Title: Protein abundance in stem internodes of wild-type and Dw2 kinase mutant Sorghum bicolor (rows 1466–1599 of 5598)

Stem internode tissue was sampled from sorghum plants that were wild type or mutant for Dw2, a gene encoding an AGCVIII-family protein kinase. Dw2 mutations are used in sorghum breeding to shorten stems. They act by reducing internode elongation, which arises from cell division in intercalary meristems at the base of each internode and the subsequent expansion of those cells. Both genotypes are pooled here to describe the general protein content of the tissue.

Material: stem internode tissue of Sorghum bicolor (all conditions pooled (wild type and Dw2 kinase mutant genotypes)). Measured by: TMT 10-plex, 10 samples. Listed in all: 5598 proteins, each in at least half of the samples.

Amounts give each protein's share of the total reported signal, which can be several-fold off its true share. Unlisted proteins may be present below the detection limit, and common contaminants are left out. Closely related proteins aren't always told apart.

{"rank": 1466, "gene_or_accession": "Sobic.004G246200.1", "protein_name": "Arabidopsis pyrimidine 1 Rice dihydroorotate dihydrogenase protein, putative, expressed", "amount (%)": 0.017}
{"rank": 1467, "gene_or_accession": "Sobic.007G157000.2", "protein_name": "Arabidopsis Sec23/Sec24 protein transport family protein Rice protein transport protein, putative, expressed", "amount (%)": 0.017}
{"rank": 1468, "gene_or_accession": "Sobic.002G322400.3", "protein_name": "Arabidopsis PDI-like 5-3 Rice OsPDIL5-4 protein disulfide isomerase PDIL5-4, expressed", "amount (%)": 0.017}
{"rank": 1469, "gene_or_accession": "Sobic.002G356800.1", "protein_name": "Arabidopsis GDSL-like Lipase/Acylhydrolase superfamily protein Rice GDSL-like lipase/acylhydrolase, putative, expressed", "amount (%)": 0.017}
{"rank": 1470, "gene_or_accession": "Sobic.003G432000.1", "protein_name": "Arabidopsis Leucine-rich receptor-like protein kinase family protein Rice expressed protein", "amount (%)": 0.017}
{"rank": 1471, "gene_or_accession": "Sobic.004G086200.2", "protein_name": "Arabidopsis Cyclophilin-like peptidyl-prolyl cis-trans isomerase family protein Rice peptidyl-prolyl cis-trans isomerase, putative, expressed", "amount (%)": 0.017}
{"rank": 1472, "gene_or_accession": "Sobic.006G244700.1", "protein_name": "", "amount (%)": 0.017}
{"rank": 1473, "gene_or_accession": "Sobic.009G003800.2", "protein_name": "Arabidopsis RAB GTPase 11C Rice ras-related protein, putative, expressed", "amount (%)": 0.017}
{"rank": 1474, "gene_or_accession": "Sobic.009G233700.1", "protein_name": "Arabidopsis urease accessory protein G Rice CobW/P47K family protein, putative, expressed", "amount (%)": 0.017}
{"rank": 1475, "gene_or_accession": "Sobic.007G067700.3", "protein_name": "Arabidopsis RNA-binding (RRM/RBD/RNP motifs) family protein Rice RNA recognition motif containing protein, putative, expressed", "amount (%)": 0.017}
{"rank": 1476, "gene_or_accession": "Sobic.002G006600.1", "protein_name": "Arabidopsis glutamate:glyoxylate aminotransferase Rice aminotransferase, classes I and II, domain containing protein, expressed", "amount (%)": 0.017}
{"rank": 1477, "gene_or_accession": "Sobic.004G358900.1", "protein_name": "Arabidopsis Sec1/munc18-like (SM) proteins superfamily Rice Sec1 family transport protein, putative, expressed", "amount (%)": 0.017}
{"rank": 1478, "gene_or_accession": "Sobic.006G233300.1", "protein_name": "Arabidopsis UBP1-associated protein 2A Rice RNA binding protein, putative, expressed", "amount (%)": 0.017}
{"rank": 1479, "gene_or_accession": "Sobic.009G249500.1", "protein_name": "Arabidopsis adenine nucleotide transporter 1 Rice mitochondrial carrier protein, putative, expressed", "amount (%)": 0.017}
{"rank": 1480, "gene_or_accession": "Sobic.001G467000.1", "protein_name": "Arabidopsis ADP-ribosylation factor-like A1C Rice ADP-ribosylation factor, putative, expressed", "amount (%)": 0.017}
{"rank": 1481, "gene_or_accession": "Sobic.003G115800.1", "protein_name": "Arabidopsis secretion-associated RAS super family 2 Rice miro, putative, expressed", "amount (%)": 0.017}
{"rank": 1482, "gene_or_accession": "Sobic.003G268200.1", "protein_name": "Arabidopsis Rice VIP1 protein, putative, expressed", "amount (%)": 0.017}
{"rank": 1483, "gene_or_accession": "Sobic.002G116000.1", "protein_name": "Arabidopsis UDP-Glycosyltransferase superfamily protein Rice starch synthase, putative, expressed", "amount (%)": 0.017}
{"rank": 1484, "gene_or_accession": "Sobic.003G248300.1", "protein_name": "Arabidopsis pfkB-like carbohydrate kinase family protein Rice kinase, pfkB family, putative, expressed", "amount (%)": 0.017}
{"rank": 1485, "gene_or_accession": "Sobic.008G147900.1", "protein_name": "Arabidopsis adenine phosphoribosyl transferase 1 Rice phosphoribosyl transferase, putative, expressed", "amount (%)": 0.017}
{"rank": 1486, "gene_or_accession": "Sobic.008G171300.1", "protein_name": "Arabidopsis S-adenosyl-L-methionine-dependent methyltransferases superfamily protein Rice methyltransferase domain containing protein, putative, expressed", "amount (%)": 0.017}
{"rank": 1487, "gene_or_accession": "Sobic.006G106200.1", "protein_name": "Arabidopsis NAP1-related protein 2 Rice NAP domain containing protein, putative, expressed", "amount (%)": 0.017}
{"rank": 1488, "gene_or_accession": "Sobic.002G418100.1", "protein_name": "Arabidopsis Basic-leucine zipper (bZIP) transcription factor family protein Rice bZIP transcription factor domain containing protein, expressed", "amount (%)": 0.017}
{"rank": 1489, "gene_or_accession": "Sobic.006G200000.1", "protein_name": "Arabidopsis RNA-binding (RRM/RBD/RNP motifs) family protein Rice RNA recognition motif, putative, expressed", "amount (%)": 0.017}
{"rank": 1490, "gene_or_accession": "Sobic.006G138000.1", "protein_name": "Arabidopsis TRS120 Rice expressed protein", "amount (%)": 0.017}
{"rank": 1491, "gene_or_accession": "Sobic.004G176200.1", "protein_name": "Arabidopsis Phosphoinositide phosphatase family protein Rice SacI homology domain containing protein, expressed", "amount (%)": 0.017}
{"rank": 1492, "gene_or_accession": "Sobic.003G222300.1", "protein_name": "Arabidopsis NAD(P)-linked oxidoreductase superfamily protein Rice oxidoreductase, aldo/keto reductase family protein, putative, expressed", "amount (%)": 0.017}
{"rank": 1493, "gene_or_accession": "Sobic.004G350100.2", "protein_name": "Arabidopsis Peptidase C12, ubiquitin carboxyl-terminal hydrolase 1 Rice ubiquitin carboxyl-terminal hydrolase, family 1, putative, expressed", "amount (%)": 0.016}
{"rank": 1494, "gene_or_accession": "Sobic.004G054500.1", "protein_name": "Arabidopsis hydroxymethylbilane synthase Rice porphobilinogen deaminase, chloroplast precursor, putative, expressed", "amount (%)": 0.016}
{"rank": 1495, "gene_or_accession": "Sobic.010G264300.2", "protein_name": "Arabidopsis LYR family of Fe/S cluster biogenesis protein Rice LYR motif containing protein, putative, expressed", "amount (%)": 0.016}
{"rank": 1496, "gene_or_accession": "Sobic.005G029100.1", "protein_name": "Arabidopsis 2A phosphatase associated protein of 46 kD Rice PP2A regulatory subunit TAP46, putative, expressed", "amount (%)": 0.016}
{"rank": 1497, "gene_or_accession": "Sobic.004G020100.1", "protein_name": "Arabidopsis Chaperone DnaJ-domain superfamily protein Rice division protein, putative, expressed", "amount (%)": 0.016}
{"rank": 1498, "gene_or_accession": "Sobic.005G074500.1", "protein_name": "Arabidopsis Target of Myb protein 1 Rice VHS and GAT domain containing protein, expressed", "amount (%)": 0.016}
{"rank": 1499, "gene_or_accession": "Sobic.001G199000.1", "protein_name": "Arabidopsis ARM repeat superfamily protein Rice HEAT repeat family protein, putative, expressed", "amount (%)": 0.016}
{"rank": 1500, "gene_or_accession": "Sobic.001G265800.1", "protein_name": "Arabidopsis Rice expressed protein", "amount (%)": 0.016}
{"rank": 1501, "gene_or_accession": "Sobic.007G179900.2", "protein_name": "Arabidopsis NagB/RpiA/CoA transferase-like superfamily protein Rice 6-phosphogluconolactonase, putative, expressed", "amount (%)": 0.016}
{"rank": 1502, "gene_or_accession": "Sobic.002G414700.1", "protein_name": "Arabidopsis Ribosomal L22e protein family Rice 60S ribosomal protein L22-2, putative, expressed", "amount (%)": 0.016}
{"rank": 1503, "gene_or_accession": "Sobic.002G197100.3", "protein_name": "Arabidopsis Rad23 UV excision repair protein family Rice RAD23 DNA repair protein, putative, expressed", "amount (%)": 0.016}
{"rank": 1504, "gene_or_accession": "Sobic.004G151600.1", "protein_name": "Arabidopsis FAD/NAD(P)-binding oxidoreductase Rice fruit protein PKIWI502, putative, expressed", "amount (%)": 0.016}
{"rank": 1505, "gene_or_accession": "Sobic.002G124700.1", "protein_name": "Arabidopsis plasma membrane intrinsic protein 2 Rice aquaporin protein, putative, expressed", "amount (%)": 0.016}
{"rank": 1506, "gene_or_accession": "Sobic.001G111800.1", "protein_name": "Arabidopsis Dihydroxyacetone kinase Rice 3,4-dihydroxy-2-butanone kinase, putative, expressed", "amount (%)": 0.016}
{"rank": 1507, "gene_or_accession": "Sobic.005G207500.2", "protein_name": "Arabidopsis AAA-type ATPase family protein Rice AAA-type ATPase family protein, putative, expressed", "amount (%)": 0.016}
{"rank": 1508, "gene_or_accession": "Sobic.002G244500.1", "protein_name": "Arabidopsis ATP phosphoribosyl transferase 2 Rice ATP phosphoribosyltransferase, putative, expressed", "amount (%)": 0.016}
{"rank": 1509, "gene_or_accession": "Sobic.010G232500.1", "protein_name": "Arabidopsis Peroxidase superfamily protein Rice peroxidase precursor, putative, expressed", "amount (%)": 0.016}
{"rank": 1510, "gene_or_accession": "Sobic.004G211100.1", "protein_name": "Arabidopsis La protein 1 Rice RNA binding protein, putative, expressed", "amount (%)": 0.016}
{"rank": 1511, "gene_or_accession": "Sobic.008G116000.4", "protein_name": "", "amount (%)": 0.016}
{"rank": 1512, "gene_or_accession": "Sobic.001G258100.1", "protein_name": "Arabidopsis Subtilase family protein Rice OsSub60 - Putative Subtilisin homologue, expressed", "amount (%)": 0.016}
{"rank": 1513, "gene_or_accession": "Sobic.010G103500.1", "protein_name": "Arabidopsis microtubule-associated proteins 70-2 Rice ATMAP70 protein, putative, expressed", "amount (%)": 0.016}
{"rank": 1514, "gene_or_accession": "Sobic.004G257100.1", "protein_name": "Arabidopsis Endomembrane protein 70 protein family Rice transmembrane 9 superfamily member, putative, expressed", "amount (%)": 0.016}
{"rank": 1515, "gene_or_accession": "Sobic.003G043100.1", "protein_name": "Arabidopsis ribosome biogenesis regulatory protein (RRS1) family protein Rice ribosome biogenesis regulatory protein, putative, expressed", "amount (%)": 0.016}
{"rank": 1516, "gene_or_accession": "Sobic.004G000100.3", "protein_name": "Arabidopsis uridine kinase-like 3 Rice uridine/cytidine kinase-like 1, putative, expressed", "amount (%)": 0.016}
{"rank": 1517, "gene_or_accession": "Sobic.004G087600.2", "protein_name": "Arabidopsis RNA-binding (RRM/RBD/RNP motifs) family protein Rice RNA recognition motif containing protein, putative, expressed", "amount (%)": 0.016}
{"rank": 1518, "gene_or_accession": "Sobic.010G155600.1", "protein_name": "Arabidopsis Class I glutamine amidotransferase-like superfamily protein Rice DJ-1 family protein, putative, expressed", "amount (%)": 0.016}
{"rank": 1519, "gene_or_accession": "Sobic.004G272800.7", "protein_name": "Arabidopsis Target of Myb protein 1 Rice VHS and GAT domain containing protein, expressed", "amount (%)": 0.016}
{"rank": 1520, "gene_or_accession": "Sobic.002G252900.2", "protein_name": "Arabidopsis myosin heavy chain-related Rice DNA repair ATPase-related, putative, expressed", "amount (%)": 0.016}
{"rank": 1521, "gene_or_accession": "Sobic.001G141700.1", "protein_name": "Arabidopsis Leucine-rich repeat (LRR) family protein Rice acidic leucine-rich nuclear phosphoprotein 32-related protein 2, putative, expressed", "amount (%)": 0.016}
{"rank": 1522, "gene_or_accession": "Sobic.003G292700.1", "protein_name": "", "amount (%)": 0.016}
{"rank": 1523, "gene_or_accession": "Sobic.009G066200.1", "protein_name": "Arabidopsis Leucine-rich repeat (LRR) family protein Rice uncharacterized protein At4g06744 precursor, putative, expressed", "amount (%)": 0.016}
{"rank": 1524, "gene_or_accession": "Sobic.009G228300.1", "protein_name": "Arabidopsis Ribosomal protein L21 Rice 50S ribosomal protein L21, chloroplast precursor, putative, expressed", "amount (%)": 0.016}
{"rank": 1525, "gene_or_accession": "Sobic.008G114200.1", "protein_name": "Arabidopsis Rice AGAP002737-PA, putative, expressed", "amount (%)": 0.016}
{"rank": 1526, "gene_or_accession": "Sobic.002G370900.1", "protein_name": "Arabidopsis alpha/beta-Hydrolases superfamily protein Rice OsPOP16 - Putative Prolyl Oligopeptidase homologue, expressed", "amount (%)": 0.016}
{"rank": 1527, "gene_or_accession": "Sobic.007G078800.1", "protein_name": "Arabidopsis O-Glycosyl hydrolases family 17 protein Rice glucan endo-1,3-beta-glucosidase precursor, putative, expressed", "amount (%)": 0.016}
{"rank": 1528, "gene_or_accession": "Sobic.001G366800.1", "protein_name": "Arabidopsis alpha-N-acetylglucosaminidase family / NAGLU family Rice alpha-N-acetylglucosaminidase, putative, expressed", "amount (%)": 0.016}
{"rank": 1529, "gene_or_accession": "Sobic.003G201500.1", "protein_name": "Arabidopsis voltage dependent anion channel 1 Rice outer mitochondrial membrane porin, putative, expressed", "amount (%)": 0.016}
{"rank": 1530, "gene_or_accession": "Sobic.001G136500.1", "protein_name": "Arabidopsis RNA-binding (RRM/RBD/RNP motifs) family protein with retrovirus zinc finger-like domain Rice RNA recognition motif containing protein, expressed", "amount (%)": 0.016}
{"rank": 1531, "gene_or_accession": "Sobic.010G067500.1", "protein_name": "Arabidopsis serine carboxypeptidase-like 29 Rice OsSCP32 - Putative Serine Carboxypeptidase homologue, expressed", "amount (%)": 0.016}
{"rank": 1532, "gene_or_accession": "Sobic.008G025700.1", "protein_name": "Arabidopsis CYTOCHROME P450 51G1 Rice cytochrome P450 51, putative, expressed", "amount (%)": 0.016}
{"rank": 1533, "gene_or_accession": "Sobic.001G143300.1", "protein_name": "Arabidopsis Ras-related small GTP-binding family protein Rice ras-related protein, putative, expressed", "amount (%)": 0.016}
{"rank": 1534, "gene_or_accession": "Sobic.001G351000.1", "protein_name": "Arabidopsis Class-II DAHP synthetase family protein Rice phospho-2-dehydro-3-deoxyheptonate aldolase, chloroplast precursor, putative, expressed", "amount (%)": 0.016}
{"rank": 1535, "gene_or_accession": "Sobic.002G330600.1", "protein_name": "Arabidopsis eukaryotic translation initiation factor-related Rice eukaryotic translation initiation factor-related, putative, expressed", "amount (%)": 0.016}
{"rank": 1536, "gene_or_accession": "Sobic.006G214200.1", "protein_name": "Arabidopsis Pyridoxal phosphate (PLP)-dependent transferases superfamily protein Rice aminotransferase, putative, expressed", "amount (%)": 0.016}
{"rank": 1537, "gene_or_accession": "Sobic.007G193200.1", "protein_name": "Arabidopsis methylthioadenosine nucleosidase 1 Rice MTA/SAH nucleosidase, putative, expressed", "amount (%)": 0.016}
{"rank": 1538, "gene_or_accession": "Sobic.003G084000.4", "protein_name": "Arabidopsis plastidic GLC translocator Rice transporter family protein, putative, expressed", "amount (%)": 0.016}
{"rank": 1539, "gene_or_accession": "Sobic.005G064800.1", "protein_name": "Arabidopsis aldehyde dehydrogenase 3H1 Rice aldehyde dehydrogenase, putative, expressed", "amount (%)": 0.016}
{"rank": 1540, "gene_or_accession": "Sobic.001G402300.1", "protein_name": "Arabidopsis U2 small nuclear ribonucleoprotein B Rice RNA recognition motif containing protein, putative, expressed", "amount (%)": 0.016}
{"rank": 1541, "gene_or_accession": "Sobic.002G126600.1", "protein_name": "Arabidopsis cinnamate-4-hydroxylase Rice cytochrome P450, putative, expressed", "amount (%)": 0.016}
{"rank": 1542, "gene_or_accession": "Sobic.001G300400.1", "protein_name": "Arabidopsis expansin B2 Rice expansin precursor, putative, expressed", "amount (%)": 0.016}
{"rank": 1543, "gene_or_accession": "Sobic.009G101300.1", "protein_name": "Arabidopsis sorting nexin 2B Rice phox domain-containing protein, putative, expressed", "amount (%)": 0.016}
{"rank": 1544, "gene_or_accession": "Sobic.004G336300.1", "protein_name": "Arabidopsis Adaptor protein complex AP-1, gamma subunit Rice AP-1 complex subunit gamma-1, putative, expressed", "amount (%)": 0.016}
{"rank": 1545, "gene_or_accession": "Sobic.004G017900.1", "protein_name": "Arabidopsis RHO-related protein from plants 1 Rice ras-related protein, putative, expressed", "amount (%)": 0.016}
{"rank": 1546, "gene_or_accession": "Sobic.002G017900.1", "protein_name": "Arabidopsis Tetratricopeptide repeat (TPR)-like superfamily protein Rice tetratricopeptide repeat containing protein, putative, expressed", "amount (%)": 0.016}
{"rank": 1547, "gene_or_accession": "Sobic.008G063600.1", "protein_name": "Arabidopsis Melibiase family protein Rice glycosyl hydrolase family protein 27, putative, expressed", "amount (%)": 0.016}
{"rank": 1548, "gene_or_accession": "Sobic.004G246400.1", "protein_name": "Arabidopsis RNA-dependent RNA polymerase 1 Rice RNA-dependent RNA polymerase, putative, expressed", "amount (%)": 0.016}
{"rank": 1549, "gene_or_accession": "Sobic.001G450800.1", "protein_name": "Arabidopsis UDP-Glycosyltransferase / trehalose-phosphatase family protein Rice trehalose-6-phosphate synthase, putative, expressed", "amount (%)": 0.016}
{"rank": 1550, "gene_or_accession": "Sobic.001G163400.1", "protein_name": "Arabidopsis exocyst complex component sec3A Rice roothairless 1, putative, expressed", "amount (%)": 0.016}
{"rank": 1551, "gene_or_accession": "Sobic.002G090700.1", "protein_name": "Arabidopsis transducin family protein / WD-40 repeat family protein Rice WD domain, G-beta repeat domain containing protein, expressed", "amount (%)": 0.016}
{"rank": 1552, "gene_or_accession": "Sobic.008G124800.2", "protein_name": "Arabidopsis CLUB Rice expressed protein", "amount (%)": 0.016}
{"rank": 1553, "gene_or_accession": "Sobic.004G043750.2", "protein_name": "Arabidopsis nuclear RNA polymerase D1B Rice RNA polymerase Rpb1, domain 2 family protein, expressed", "amount (%)": 0.016}
{"rank": 1554, "gene_or_accession": "Sobic.001G380500.1", "protein_name": "Arabidopsis appr-1-p processing enzyme family protein Rice appr-1-p processing enzyme family protein, putative, expressed", "amount (%)": 0.016}
{"rank": 1555, "gene_or_accession": "Sobic.009G063400.1", "protein_name": "Arabidopsis cellulose synthase 1 Rice CESA1 - cellulose synthase, expressed", "amount (%)": 0.016}
{"rank": 1556, "gene_or_accession": "Sobic.001G349400.1", "protein_name": "Arabidopsis Chaperone DnaJ-domain superfamily protein Rice heat shock protein DnaJ, putative, expressed", "amount (%)": 0.016}
{"rank": 1557, "gene_or_accession": "Sobic.001G178600.2", "protein_name": "Arabidopsis Rice metal ion binding protein, putative, expressed", "amount (%)": 0.016}
{"rank": 1558, "gene_or_accession": "Sobic.001G477900.1", "protein_name": "Arabidopsis Protein of unknown function (DUF3223) Rice expressed protein", "amount (%)": 0.016}
{"rank": 1559, "gene_or_accession": "Sobic.010G078900.1", "protein_name": "Arabidopsis global transcription factor group A2 Rice transcription elongation factor SPT5 homolog 1, putative, expressed", "amount (%)": 0.016}
{"rank": 1560, "gene_or_accession": "Sobic.009G072000.1", "protein_name": "", "amount (%)": 0.016}
{"rank": 1561, "gene_or_accession": "Sobic.003G322532.1", "protein_name": "Arabidopsis Ribosomal protein S25 family protein Rice 40S ribosomal protein S25, putative, expressed", "amount (%)": 0.016}
{"rank": 1562, "gene_or_accession": "Sobic.006G119800.1", "protein_name": "Arabidopsis plant intracellular ras group-related LRR 9 Rice leucine rich repeat containing protein, expressed", "amount (%)": 0.016}
{"rank": 1563, "gene_or_accession": "Sobic.002G337600.1", "protein_name": "Arabidopsis Rice expressed protein", "amount (%)": 0.016}
{"rank": 1564, "gene_or_accession": "Sobic.001G086200.1", "protein_name": "Arabidopsis COBRA-like extracellular glycosyl-phosphatidyl inositol-anchored protein family Rice COBRA, putative, expressed", "amount (%)": 0.016}
{"rank": 1565, "gene_or_accession": "Sobic.004G127700.1", "protein_name": "Arabidopsis 1,2-alpha-L-fucosidases Rice alpha-1,2-fucosidase, putative, expressed", "amount (%)": 0.016}
{"rank": 1566, "gene_or_accession": "Sobic.001G329800.1", "protein_name": "Arabidopsis allene oxide cyclase 3 Rice allene oxide cyclase 4, chloroplast precursor, putative, expressed", "amount (%)": 0.016}
{"rank": 1567, "gene_or_accession": "Sobic.003G290400.1", "protein_name": "Arabidopsis O-Glycosyl hydrolases family 17 protein Rice glucan endo-1,3-beta-glucosidase precursor, putative, expressed", "amount (%)": 0.016}
{"rank": 1568, "gene_or_accession": "Sobic.001G541100.1", "protein_name": "Arabidopsis signal recognition particle receptor alpha subunit family protein Rice signal recognition particle receptor, putative, expressed", "amount (%)": 0.016}
{"rank": 1569, "gene_or_accession": "Sobic.007G062000.1", "protein_name": "Arabidopsis diacylglycerol kinase 5 Rice diacylglycerol kinase, putative, expressed", "amount (%)": 0.015}
{"rank": 1570, "gene_or_accession": "Sobic.007G191700.2", "protein_name": "Arabidopsis Membrane fusion protein Use1 Rice expressed protein", "amount (%)": 0.015}
{"rank": 1571, "gene_or_accession": "Sobic.003G246400.1", "protein_name": "Arabidopsis ribosomal protein L12-C Rice ribosomal protein L7/L12 C-terminal domain containing protein, expressed", "amount (%)": 0.015}
{"rank": 1572, "gene_or_accession": "Sobic.006G200901.1", "protein_name": "Arabidopsis SCAMP family protein Rice secretory carrier-associated membrane protein, putative, expressed", "amount (%)": 0.015}
{"rank": 1573, "gene_or_accession": "Sobic.002G263100.2", "protein_name": "Arabidopsis 2Fe-2S ferredoxin-like superfamily protein Rice ferredoxin 1-like isoform 1, putative, expressed", "amount (%)": 0.015}
{"rank": 1574, "gene_or_accession": "Sobic.010G059300.1", "protein_name": "Arabidopsis Cytochrome b-c1 complex, subunit 8 protein Rice cytochrome b-c1 complex subunit 8, putative, expressed", "amount (%)": 0.015}
{"rank": 1575, "gene_or_accession": "Sobic.001G211500.1", "protein_name": "Arabidopsis DNA ligase 1 Rice LIG1 - Putative DNA ligase I, expressed", "amount (%)": 0.015}
{"rank": 1576, "gene_or_accession": "Sobic.003G058500.1", "protein_name": "Arabidopsis Rice expressed protein", "amount (%)": 0.015}
{"rank": 1577, "gene_or_accession": "Sobic.002G065000.1", "protein_name": "Arabidopsis H(+)-ATPase 11 Rice plasma membrane ATPase, putative, expressed", "amount (%)": 0.015}
{"rank": 1578, "gene_or_accession": "Sobic.005G110800.1", "protein_name": "Arabidopsis wound-responsive protein-related Rice", "amount (%)": 0.015}
{"rank": 1579, "gene_or_accession": "Sobic.002G371400.6", "protein_name": "Arabidopsis Stress responsive alpha-beta barrel domain protein Rice stress responsive A/B Barrel domain containing protein, expressed", "amount (%)": 0.015}
{"rank": 1580, "gene_or_accession": "Sobic.002G219900.1", "protein_name": "Arabidopsis spindle pole body component 98 Rice Spc97 / Spc98 family protein, putative, expressed", "amount (%)": 0.015}
{"rank": 1581, "gene_or_accession": "Sobic.003G316300.1", "protein_name": "Arabidopsis Insulinase (Peptidase family M16) family protein Rice insulin-degrading enzyme, putative, expressed", "amount (%)": 0.015}
{"rank": 1582, "gene_or_accession": "Sobic.004G278500.1", "protein_name": "Arabidopsis Metal-dependent protein hydrolase Rice GAMM1 protein-like, putative, expressed", "amount (%)": 0.015}
{"rank": 1583, "gene_or_accession": "Sobic.005G168500.1", "protein_name": "Arabidopsis histone H2A 11 Rice Core histone H2A/H2B/H3/H4 domain containing protein, putative, expressed", "amount (%)": 0.015}
{"rank": 1584, "gene_or_accession": "Sobic.004G275700.1", "protein_name": "Arabidopsis Clathrin adaptor complexes medium subunit family protein Rice adaptor complexes medium subunit family domain containing protein, expressed", "amount (%)": 0.015}
{"rank": 1585, "gene_or_accession": "Sobic.001G126300.1", "protein_name": "Arabidopsis adenylosuccinate synthase Rice adenylosuccinate synthetase, chloroplast precursor, putative, expressed", "amount (%)": 0.015}
{"rank": 1586, "gene_or_accession": "Sobic.002G110500.1", "protein_name": "Arabidopsis Rice expressed protein", "amount (%)": 0.015}
{"rank": 1587, "gene_or_accession": "Sobic.002G076800.1", "protein_name": "Arabidopsis alpha/beta-Hydrolases superfamily protein Rice expressed protein", "amount (%)": 0.015}
{"rank": 1588, "gene_or_accession": "Sobic.001G116100.1", "protein_name": "Arabidopsis L-O-methylthreonine resistant 1 Rice threonine dehydratase biosynthetic, chloroplast precursor, putative, expressed", "amount (%)": 0.015}
{"rank": 1589, "gene_or_accession": "Sobic.004G282100.1", "protein_name": "Arabidopsis Peptidase family M48 family protein Rice peptidase, putative, expressed", "amount (%)": 0.015}
{"rank": 1590, "gene_or_accession": "Sobic.006G081000.1", "protein_name": "Arabidopsis Protein kinase superfamily protein Rice protein kinase domain containing protein, expressed", "amount (%)": 0.015}
{"rank": 1591, "gene_or_accession": "Sobic.010G179000.1", "protein_name": "Arabidopsis indole-3-acetate beta-D-glucosyltransferase Rice UDP-glucoronosyl and UDP-glucosyl transferase domain containing protein, expressed", "amount (%)": 0.015}
{"rank": 1592, "gene_or_accession": "Sobic.002G268700.1", "protein_name": "", "amount (%)": 0.015}
{"rank": 1593, "gene_or_accession": "Sobic.002G313100.1", "protein_name": "", "amount (%)": 0.015}
{"rank": 1594, "gene_or_accession": "Sobic.001G168400.1", "protein_name": "Arabidopsis Protein kinase superfamily protein Rice CAMK_CAMK_like.20 - CAMK includes calcium/calmodulin depedent protein kinases, expressed", "amount (%)": 0.015}
{"rank": 1595, "gene_or_accession": "Sobic.010G186500.2", "protein_name": "Arabidopsis TPX2 (targeting protein for Xklp2) protein family Rice targeting protein for Xklp2, putative, expressed", "amount (%)": 0.015}
{"rank": 1596, "gene_or_accession": "Sobic.008G157200.1", "protein_name": "Arabidopsis Inorganic H pyrophosphatase family protein Rice inorganic H+ pyrophosphatase, putative, expressed", "amount (%)": 0.015}
{"rank": 1597, "gene_or_accession": "Sobic.006G155100.1", "protein_name": "Arabidopsis Rice expressed protein", "amount (%)": 0.015}
{"rank": 1598, "gene_or_accession": "Sobic.006G083400.1", "protein_name": "Arabidopsis PDI-like 5-2 Rice OsPDIL5-2 protein disulfide isomerase PDIL5-2, expressed", "amount (%)": 0.015}
{"rank": 1599, "gene_or_accession": "Sobic.009G198700.1", "protein_name": "Arabidopsis RAB GTPase homolog A1B Rice ras-related protein, putative, expressed", "amount (%)": 0.015}